## kntc1 – Kinetochore-associated protein 1 isoform X2, Danio rerio

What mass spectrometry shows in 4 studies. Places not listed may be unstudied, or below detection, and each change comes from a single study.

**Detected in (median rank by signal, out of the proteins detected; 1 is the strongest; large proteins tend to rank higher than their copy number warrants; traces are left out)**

larval trunk: no. 320 of 5700 (1 study)
PAC2 cells: no. 1400 of 6400 (1 study)
sperm: no. 1200 of 4700 (1 study)
embryo: no. 1700 of 3800 (1 study)

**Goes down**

zebrafish PAC2 embryonic cell line cultured cells | day 14 (stationary phase) vs day 8 (exponential phase) | 1.6x (n=4)
zebrafish PAC2 embryonic cell line cultured cells | day 28 (late stationary phase) vs day 4 (early exponential phase) | 2.8x (n=3)
zebrafish PAC2 embryonic cell line cultured cells | day 18 (early stationary phase) vs day 7 (mid-exponential phase) | 2.2x (n=3)